Tc00.1047053509777.130, Endonuclease/exonuclease/phosphatase domain-containing protein in Trypanosoma cruzi

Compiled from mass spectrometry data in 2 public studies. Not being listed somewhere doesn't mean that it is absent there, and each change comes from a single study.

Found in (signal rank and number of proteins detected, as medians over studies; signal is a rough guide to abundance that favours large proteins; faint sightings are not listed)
- amastigotes: rank 400 of 4700 (1 study)
- trypomastigotes: rank 390 of 3400 (1 study)
- epimastigotes: rank 640 of 7500 (1 study)
- cultured cells: rank 1100 of 1900 (1 study)